## Organic acids in cultured human skin fibroblasts harvested by trypsinization

Primary skin fibroblasts from an adult man were grown in serum-supplemented MEM, detached with trypsin, washed, pelleted, flash-frozen and kept at -80 °C for 48 hours. The study compared how harvesting method and storage time affect measured metabolites. Here, lactate and the tricarboxylic acid (TCA) cycle intermediates were quantified against calibration curves by targeted GC-MS.

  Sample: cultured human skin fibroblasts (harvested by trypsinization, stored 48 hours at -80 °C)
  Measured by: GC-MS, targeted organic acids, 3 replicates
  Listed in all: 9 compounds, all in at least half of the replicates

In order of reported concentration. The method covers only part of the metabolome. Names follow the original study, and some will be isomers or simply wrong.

Lactic acid; Malic acid; Citric acid; Succinic acid; Fumaric acid; 2-Hydroxyglutaric acid; 2-Oxoglutaric acid; Isocitric acid; cis-Aconitic acid.

Lactic acid leads the panel, consistent with the strong glycolytic activity of cultured fibroblasts. Among TCA cycle intermediates, malate and citrate are highest, while cis-aconitate, the short-lived intermediate between citrate and isocitrate, is lowest. Trypsinization takes several minutes at 37 °C, so labile metabolites may have shifted before freezing.